Mus musculus Slc12a8 (Solute carrier family 12 member 8)

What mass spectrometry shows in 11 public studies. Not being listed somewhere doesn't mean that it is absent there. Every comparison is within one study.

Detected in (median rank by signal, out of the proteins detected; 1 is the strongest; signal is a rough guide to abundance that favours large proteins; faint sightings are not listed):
* Paneth cells	no. 2400 of 4600 (1 study)
* Paneth cells (Mus musculus with Salmonella enterica)	no. 2400 of 4600 (1 study)
* proximal colon	no. 3000 of 5900 (1 study)
* large intestine	no. 4100 of 7300 (1 study)
* colon epithelium (Mus musculus with Citrobacter rodentium)	no. 3900 of 6300 (1 study)
* pancreas	no. 4400 of 7400 (2 studies, 4000 to 4800)
* colon epithelial cells	no. 4700 of 7700 (1 study)
* intestinal epithelial cells	no. 4600 of 7300 (1 study)
* colon	no. 6000 of 9400 (2 studies, 5800 to 6200)

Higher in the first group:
* wild-type C. rodentium-attached cells (6 dpi) vs uninfected, in EpCAM+ colonic epithelial cells sorted from distal colon of C57BL/6 mice: 1.7x (n=3)
* CRM12 C. rodentium-attached cells (6 dpi) vs uninfected, in EpCAM+ colonic epithelial cells sorted from distal colon of C57BL/6 mice: 1.5x (n=3)
* wild-type Citrobacter rodentium infection vs uninfected, in intestinal epithelial cells isolated from the colon of mice: 1.6x (n=2)

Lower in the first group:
* treated vs untreated, in proximal colon of mice: 1.8x (n=8)